Title: nrm, Neuromusculin, isoform E in Drosophila melanogaster [M9NE05]

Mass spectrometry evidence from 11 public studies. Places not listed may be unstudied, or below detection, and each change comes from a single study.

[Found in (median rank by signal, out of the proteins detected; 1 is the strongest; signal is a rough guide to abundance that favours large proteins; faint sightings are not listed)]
- female reproductive tract [rank 450 of 1700 (1 study)]
- head [rank 1200 of 5800 (2 studies, 920 to 1500)]
- flight muscle [rank 920 of 2200 (1 study)]
- whole body [rank 1400 of 4900 (2 studies, 1200 to 1600)]
- larva [rank 1800 of 5100 (2 studies, 1500 to 2200)]
- prepupa [rank 2700 of 6900 (1 study)]

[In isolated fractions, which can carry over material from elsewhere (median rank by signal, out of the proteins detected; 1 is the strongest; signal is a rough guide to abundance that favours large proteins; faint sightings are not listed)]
- L2-4 cells, final pellet [rank 420 of 3300 (1 study)]
- L2-4 cells, soluble nuclear extract [rank 910 of 3800 (1 study)]

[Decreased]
- dissected guts of adult female Drosophila melanogaster | P. entomophila infection (16 h) vs uninfected | 1.7-fold (n=5)

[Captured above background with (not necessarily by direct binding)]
- NeutrAvidin pull-downs of biotinylated proteins from fat body of Drosophila melanogaster larvae 6 h after wing imaginal disc ablation | Golgi Mgat2-TurboID vs cytosolic V5-TurboID labeling | 31-fold (n=3)
- NeutrAvidin pull-downs of biotinylated proteins from fat body of Drosophila melanogaster larvae 6 h after wing imaginal disc ablation | ER BirA*G3-ER vs cytosolic V5-TurboID labeling | 30-fold (n=3)
- NeutrAvidin pull-downs of biotinylated proteins from fat body of Drosophila melanogaster larvae 0 h after wing imaginal disc ablation | Golgi Mgat2-TurboID vs cytosolic V5-TurboID labeling | 19-fold (n=3)
- NeutrAvidin pull-downs of biotinylated proteins from fat body of Drosophila melanogaster larvae 0 h after wing imaginal disc ablation | ER BirA*G3-ER vs cytosolic V5-TurboID labeling | 5.6-fold (n=3)

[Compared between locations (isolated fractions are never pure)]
- Drosophila melanogaster | jump muscle vs flight muscle | 1.8-fold higher (n=2)